**topB (DNA topoisomerase) in Bordetella pertussis [Q7VSG5]**

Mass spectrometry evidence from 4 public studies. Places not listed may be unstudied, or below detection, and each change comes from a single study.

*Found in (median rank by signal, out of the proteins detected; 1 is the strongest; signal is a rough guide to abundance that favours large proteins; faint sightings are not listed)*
  cultured cells — no. 290 of 1500 (4 studies, 240 to 500)

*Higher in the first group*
  Bordetella pertussis Tohama I cultured in Steiner-Scholte medium | hfq deletion vs wild type, both in iron-replete medium | 1.6-fold (n=4)

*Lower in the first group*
  Bordetella pertussis Tohama I bacterial cells grown in Stainer-Scholte medium | JN1 rplN 5'-UTR mutant vs wild type | 3.4-fold (n=3)